Title: Effect of oxygen pressure on positive-mode metabolites in CTAB-degrading membrane biofilm reactor water

Biofilms on gas-permeable membranes degraded the surfactant cetyltrimethylammonium bromide (CTAB, 160 mg/L) in medium containing 3 g/L ammonium. Oxygen was delivered through the membrane at either high or low pressure, which sets how much oxygen reaches the biofilm for the oxygenases that attack CTAB and for nitrification. Filtered reactor water from composite and polypropylene membrane reactors was analysed by targeted HILIC LC-MS/MS in positive mode.

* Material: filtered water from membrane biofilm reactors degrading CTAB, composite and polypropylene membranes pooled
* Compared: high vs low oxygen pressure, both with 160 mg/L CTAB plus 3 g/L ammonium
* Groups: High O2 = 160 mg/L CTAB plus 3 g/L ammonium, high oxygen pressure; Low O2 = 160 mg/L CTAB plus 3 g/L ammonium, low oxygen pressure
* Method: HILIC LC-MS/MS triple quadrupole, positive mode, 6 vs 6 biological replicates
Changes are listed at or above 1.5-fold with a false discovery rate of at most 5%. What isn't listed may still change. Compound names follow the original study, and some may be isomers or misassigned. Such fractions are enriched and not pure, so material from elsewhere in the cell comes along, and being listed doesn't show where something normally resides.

Of 166 compounds compared, none was higher and 4 lower in “High O2” than in “Low O2”.

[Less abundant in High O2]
Valine: 3×, 6/6 agree; Isoleucine: 2.9×, 6/6 agree; Alloisoleucine or Leucine or Norleucine: 2.9×, 6/6 agree; Tyrosine: 2.3×, 6/6 agree.

The changes that passed the test are in valine, leucine/isoleucine and tyrosine, all lower in the liquid at high oxygen pressure. Lower extracellular levels may reflect faster uptake or less release by the community when oxygen is plentiful.